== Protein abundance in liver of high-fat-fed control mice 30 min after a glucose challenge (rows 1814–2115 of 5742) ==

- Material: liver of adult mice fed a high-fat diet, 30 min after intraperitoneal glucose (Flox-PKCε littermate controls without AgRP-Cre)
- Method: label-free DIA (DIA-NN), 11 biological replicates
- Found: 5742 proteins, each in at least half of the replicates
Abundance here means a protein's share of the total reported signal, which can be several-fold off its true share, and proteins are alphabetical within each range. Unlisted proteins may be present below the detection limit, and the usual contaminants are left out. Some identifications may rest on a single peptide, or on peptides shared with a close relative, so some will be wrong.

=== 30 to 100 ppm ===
- Abcc6 ATP-binding cassette sub-family C member 6
- Abraxas2 BRISC complex subunit Abraxas 2
- Acad12
- Acp6 Lysophosphatidic acid phosphatase type 6
- Actbl2 Beta-actin-like protein 2
- Acyp1 Acylphosphatase-1
- Adsl Adenylosuccinate lyase
- Afmid Kynurenine formamidase
- Agrn Agrin
- Agt Angiotensinogen
- Alyref THO complex subunit 4
- Anxa3 Annexin A3
- Apon
- Aprt Adenine phosphoribosyltransferase
- Aqp8 Aquaporin-8
- Arl1 ADP-ribosylation factor-like protein 1
- Arl3 ADP-ribosylation factor-like protein 3
- Atp6v1e1 V-type proton ATPase subunit E 1
- Atp6v1g1 V-type proton ATPase subunit G 1
- Atxn10 Ataxin-10
- Atxn2l Ataxin-2-like protein
- AW551984 von Willebrand factor A domain-containing protein 5A
- Bola2 BolA-like protein 2
- Bsdc1 BSD domain-containing protein 1
- C8g Complement component C8 gamma chain
- Ca14 Carbonic anhydrase 14
- Cadm1 Cell adhesion molecule 1
- Casp3 Caspase-3
- Casp6 Caspase-6
- Casp8 Caspase-8
- Cavin2 Caveolae-associated protein 2
- Ccdc124 Coiled-coil domain-containing protein 124
- Cd47 Leukocyte surface antigen CD47
- Cdk5rap3 CDK5 regulatory subunit-associated protein 3
- Cfi Complement factor I
- Clip1 CAP-Gly domain-containing linker protein 1
- Clpb Mitochondrial disaggregase
- Cmc2 COX assembly mitochondrial protein 2 homolog
- Cnot9 CCR4-NOT transcription complex subunit 9
- Cnpy3 Protein canopy homolog 3
- Coa7 Cytochrome c oxidase assembly factor 7
- Cobll1 Cordon-bleu protein-like 1
- Col14a1 Collagen alpha-1(XIV) chain
- Col18a1 Collagen alpha-1(XVIII) chain
- Cops2 COP9 signalosome complex subunit 2
- Cops5 COP9 signalosome complex subunit 5
- Cops6 COP9 signalosome complex subunit 6
- Cops8 COP9 signalosome complex subunit 8
- Coq5 2-methoxy-6-polyprenyl-1,4-benzoquinol methylase, mitochondrial
- Coro7 Coronin-7
- Cpne1 Copine-1
- Cr1l Complement component receptor 1-like protein
- Creld1 Protein disulfide isomerase Creld1
- Crip1 Cysteine-rich protein 1
- Crkl Crk-like protein
- Cryzl2 Quinone oxidoreductase-like protein 2
- Csnk2a1 Casein kinase II subunit alpha
- Ctnna2 Catenin alpha-2
- Ctsl Procathepsin L
- Cul4a Cullin-4A
- Cyp3a25 Cytochrome P450 3A25
- Cyp4a12a Cytochrome P450 4A12A
- Cyp4b1 Cytochrome P450 4B1
- Cyp4f15
- Cyp7b1 Cytochrome P450 7B1
- Dag1 Dystroglycan 1
- Dcn Decorin
- Dcps m7GpppX diphosphatase
- Dctn3 Dynactin subunit 3
- Ddx46 Probable ATP-dependent RNA helicase DDX46
- Ddx6 Probable ATP-dependent RNA helicase DDX6
- Dlg1 Disks large homolog 1
- Dnm2 Dynamin-2
- Dpm3 Dolichol-phosphate mannosyltransferase subunit 3
- Dusp23 Dual specificity protein phosphatase 23
- Dusp3 Dual specificity protein phosphatase 3
- Dync1i2 Cytoplasmic dynein 1 intermediate chain 2
- Dync1li1 Cytoplasmic dynein 1 light intermediate chain 1
- Ecpas Proteasome adapter and scaffold protein ECM29
- Eef1e1 Eukaryotic translation elongation factor 1 epsilon-1
- Eefsec Selenocysteine-specific elongation factor
- Ei24 Etoposide-induced protein 2.4
- Eif3h Eukaryotic translation initiation factor 3 subunit H
- Elovl2 Very long chain fatty acid elongase 2
- Emc1 ER membrane protein complex subunit 1
- Emc4 ER membrane protein complex subunit 4
- Epn1 Epsin-1
- Erlin2 Erlin-2
- Ero1b ERO1-like protein beta
- F11r Junctional adhesion molecule A
- F9 Coagulation factor IX
- Fads6 Fatty acid desaturase 6
- Fam210b Protein FAM210B, mitochondrial
- Fat1
- Fbxo6 F-box only protein 6
- Fermt2 Fermitin family homolog 2
- Fetub Fetuin-B
- Fitm2 Acyl-coenzyme A diphosphatase FITM2
- Ggact Gamma-glutamylaminecyclotransferase
- Gm4756
- Gm56451 Predicted gene, 56451
- Gnai3 Guanine nucleotide-binding protein G(i) subunit alpha-3
- Gns N-acetylglucosamine-6-sulfatase
- Golim4 Golgi integral membrane protein 4
- Grb2 Growth factor receptor-bound protein 2
- Guk1 Guanylate kinase
- Habp4 Intracellular hyaluronan-binding protein 4
- Hacd2 Very-long-chain (3R)-3-hydroxyacyl-CoA dehydratase 2
- Hexb Beta-hexosaminidase subunit beta
- Hgs Hepatocyte growth factor-regulated tyrosine kinase substrate
- Hmgb2 High mobility group protein B2
- Hmgn2 Non-histone chromosomal protein HMG-17
- Hpn Serine protease hepsin
- Hspa13 Heat shock 70 kDa protein 13
- Htatip2 Protein HTATIP2
- Htra2 Serine protease HTRA2, mitochondrial
- Idnk Probable gluconokinase
- Ifi35 Interferon-induced 35 kDa protein homolog
- Igbp1 Immunoglobulin-binding protein 1
- Igfbp4 Insulin-like growth factor-binding protein 4
- Ilk Scaffold protein ILK
- Ilvbl 2-hydroxyacyl-CoA lyase 2
- Impdh2 Inosine-5'-monophosphate dehydrogenase 2
- Ireb2 Iron-responsive element-binding protein 2
- Irf3 Interferon regulatory factor 3
- Ist1 IST1 homolog
- Itm2b Integral membrane protein 2B
- Khdrbs1 KH domain-containing, RNA-binding, signal transduction-associated protein 1
- Kpna3 Importin subunit alpha-4
- Lclat1 Lysocardiolipin acyltransferase 1
- Lgals3bp Galectin-3-binding protein
- Lrrc40 Leucine-rich repeat-containing protein 40
- Lrrc47 Leucine-rich repeat-containing protein 47
- Lsm14a Protein LSM14 homolog A
- Lsm3 U6 snRNA-associated Sm-like protein LSm3
- Lsm4 U6 snRNA-associated Sm-like protein LSm4
- Lsm7 U6 snRNA-associated Sm-like protein LSm7
- Lyplal1 Lysophospholipase-like protein 1
- Map2k2 Dual specificity mitogen-activated protein kinase kinase 2
- Mapk1 Mitogen-activated protein kinase 1
- Mapk15 Mitogen-activated protein kinase 15
- Mapk3 Mitogen-activated protein kinase 3
- Marchf5 E3 ubiquitin-protein ligase MARCHF5
- Marcks Myristoylated alanine-rich C-kinase substrate
- Mat2b Methionine adenosyltransferase 2 subunit beta
- Mdp1 Magnesium-dependent phosphatase 1
- Metap2 Methionine aminopeptidase 2
- Micos10 MICOS complex subunit Mic10
- Mien1 Migration and invasion enhancer 1
- Mindy1 Ubiquitin carboxyl-terminal hydrolase MINDY-1
- Mmab Corrinoid adenosyltransferase MMAB
- Mocos Molybdenum cofactor sulfurase
- Mpp1 55 kDa erythrocyte membrane protein
- Mrpl16 Large ribosomal subunit protein uL16m
- Mrpl19 Large ribosomal subunit protein bL19m
- Mrpl23 Large ribosomal subunit protein uL23m
- Mrpl24 Large ribosomal subunit protein uL24m
- Mrpl34 Large ribosomal subunit protein bL34m
- Mrpl37 Large ribosomal subunit protein mL37
- Mrpl50 Large ribosomal subunit protein mL50
- Mrpl9 Large ribosomal subunit protein bL9m
- Mrps22 Small ribosomal subunit protein mS22
- Mrps23 Small ribosomal subunit protein mS23
- Mrps25 Small ribosomal subunit protein mS25
- Mrps26 Small ribosomal subunit protein mS26
- Mrps28 Small ribosomal subunit protein bS1m
- Mrps5 Small ribosomal subunit protein uS5m
- Mrps9 Small ribosomal subunit protein uS9m
- Mtch1 Mitochondrial carrier homolog 1
- Mug2 Murinoglobulin-2
- Mybbp1a Myb-binding protein 1A
- Myh14 Myosin-14
- Myo18a Unconventional myosin-XVIIIa
- Naga Alpha-N-acetylgalactosaminidase
- Nagk N-acetyl-D-glucosamine kinase
- Nags N-acetylglutamate synthase, mitochondrial
- Nans N-acetylneuraminate-9-phosphate synthase
- Ndufaf2 NADH dehydrogenase [ubiquinone] 1 alpha subcomplex assembly factor 2
- Ndufaf3 NADH dehydrogenase [ubiquinone] 1 alpha subcomplex assembly factor 3
- Necap1 Adaptin ear-binding coat-associated protein 1
- Nedd4 E3 ubiquitin-protein ligase NEDD4
- Nln Neurolysin, mitochondrial
- Nmi N-myc-interactor
- Npepl1 Probable aminopeptidase NPEPL1
- Npepps Puromycin-sensitive aminopeptidase
- Nsf Vesicle-fusing ATPase
- Nudcd2 NudC domain-containing protein 2
- Nudt14 Uridine diphosphate glucose pyrophosphatase NUDT14
- Nudt8 Mitochondrial coenzyme A diphosphatase NUDT8
- Nup98 Nuclear pore complex protein Nup98-Nup96
- Osbp Oxysterol-binding protein 1
- Oxnad1 Oxidoreductase NAD-binding domain-containing protein 1
- Pabpc4
- Pacsin3 Protein kinase C and casein kinase II substrate protein 3
- Pafah2 Platelet-activating factor acetylhydrolase 2, cytoplasmic
- Pak2 Serine/threonine-protein kinase PAK 2
- Parva Alpha-parvin
- Pcmtd1 Protein-L-isoaspartate O-methyltransferase domain-containing protein 1
- Pcnp PEST proteolytic signal-containing nuclear protein
- Pdcd10 Programmed cell death protein 10
- Pdxdc1 Pyridoxal-dependent decarboxylase domain-containing protein 1
- Pex3 Peroxisomal biogenesis factor 3
- Pfdn2 Prefoldin subunit 2
- Pfdn6 Prefoldin subunit 6
- Pfkl ATP-dependent 6-phosphofructokinase, liver type
- Phkb Phosphorylase b kinase regulatory subunit beta
- Pitpna Phosphatidylinositol transfer protein alpha isoform
- Pitpnb Phosphatidylinositol transfer protein beta isoform
- Pkp2 Plakophilin-2
- Pla2g15 Lysosomal phospholipase A and acyltransferase
- Plaa Phospholipase A-2-activating protein
- Polr2m DNA-directed RNA polymerase II subunit GRINL1A
- Pon2 Serum paraoxonase/arylesterase 2
- Ppp2ca Serine/threonine-protein phosphatase 2A catalytic subunit alpha isoform
- Prkaa2 5'-AMP-activated protein kinase catalytic subunit alpha-2
- Prkar1a cAMP-dependent protein kinase type I-alpha regulatory subunit
- Psmf1 Proteasome inhibitor PI31 subunit
- Pym1 Partner of Y14 and mago
- Rab21 Ras-related protein Rab-21
- Rab32 Ras-related protein Rab-32
- Rasip1 Ras-interacting protein 1
- Rbm39 RNA-binding protein 39
- Rbpms2 RNA-binding protein with multiple splicing 2
- Rbx1 E3 ubiquitin-protein ligase RBX1
- Retreg3 Reticulophagy regulator 3
- Rexo2 Oligoribonuclease, mitochondrial
- Rhot1 Mitochondrial Rho GTPase 1
- Rnf5 E3 ubiquitin-protein ligase RNF5
- Rskr Ribosomal protein S6 kinase-related protein
- Rtn4ip1 NAD(P)H oxidoreductase RTN4IP1, mitochondrial
- Ruvbl1 RuvB-like 1
- Ruvbl2 RuvB-like 2
- Rwdd1 RWD domain-containing protein 1
- Sap18 Histone deacetylase complex subunit SAP18
- Scyl1 N-terminal kinase-like protein
- Sdc1 Syndecan-1
- Sec16b Protein transport protein Sec16B
- Sec23b Protein transport protein Sec23B
- Selenof Selenoprotein F
- Serpina3n Serine protease inhibitor A3N
- Serping1 Plasma protease C1 inhibitor
- Sf3b3 Splicing factor 3B subunit 3
- Sh3bgrl2 SH3 domain-binding glutamic acid-rich-like protein 2
- Sirt2 NAD-dependent protein deacetylase sirtuin-2
- Sirt5 NAD-dependent protein deacylase sirtuin-5, mitochondrial
- Slc25a12 Electrogenic aspartate/glutamate antiporter SLC25A12, mitochondrial
- Slc25a23 Mitochondrial adenyl nucleotide antiporter SLC25A23
- Slc25a45 Solute carrier family 25 member 45
- Slc29a1 Equilibrative nucleoside transporter 1
- Slk STE20-like serine/threonine-protein kinase
- Snf8 Vacuolar-sorting protein SNF8
- Snrpa1 U2 small nuclear ribonucleoprotein A'
- Snx6 Sorting nexin-6
- Sorbs1 Sorbin and SH3 domain-containing protein 1
- Spryd4 SPRY domain-containing protein 4
- Srd5a1 3-oxo-5-alpha-steroid 4-dehydrogenase 1
- Srp14 Signal recognition particle 14 kDa protein
- Srp72
- Srp9 Signal recognition particle 9 kDa protein
- Srr Serine racemase
- Srsf11
- Stat2 Signal transducer and activator of transcription 2
- Stat3 Signal transducer and activator of transcription 3
- Stim1 Stromal interaction molecule 1
- Stub1 E3 ubiquitin-protein ligase CHIP
- Sugt1 Protein SGT1 homolog
- Syne2 Nesprin-2
- Tango2 Transport and Golgi organization 2 homolog
- Tat Tyrosine aminotransferase
- Tbcb Tubulin-folding cofactor B
- Tha1
- Thbs1 Thrombospondin-1
- Thrap3 Thyroid hormone receptor-associated protein 3
- Tinagl1 Tubulointerstitial nephritis antigen-like
- Tjp1 Tight junction protein 1
- Tm9sf3 Transmembrane 9 superfamily member 3
- Tnpo1 Transportin-1
- Tomm22 Mitochondrial import receptor subunit TOM22 homolog
- Tomm40 Mitochondrial import receptor subunit TOM40 homolog
- Tor1aip1 Torsin-1A-interacting protein 1
- Tpd52 Tumor protein D52
- Tpm2 Tropomyosin beta chain
- Tram1 Translocating chain-associated membrane protein 1
- Tsr2 Pre-rRNA-processing protein TSR2 homolog
- Twf1 Twinfilin-1
- Uba5 Ubiquitin-like modifier-activating enzyme 5
- Ube2g1 Ubiquitin-conjugating enzyme E2 G1
- Ube2v2 Ubiquitin-conjugating enzyme E2 variant 2
- Ubfd1 Ubiquitin domain-containing protein UBFD1
- Uevld Ubiquitin-conjugating enzyme E2 variant 3
- Ufsp2 Ufm1-specific protease 2
- Ugt2b35
- Usp10 Ubiquitin carboxyl-terminal hydrolase 10
- Usp15 Ubiquitin carboxyl-terminal hydrolase 15
- Usp47 Ubiquitin carboxyl-terminal hydrolase 47
- Utrn
- Vamp8 Vesicle-associated membrane protein 8
- Vat1 Synaptic vesicle membrane protein VAT-1 homolog
- Wdr61
- Xpnpep3 Xaa-Pro aminopeptidase 3
- Zbtb8os Protein archease
- Zmpste24 CAAX prenyl protease 1 homolog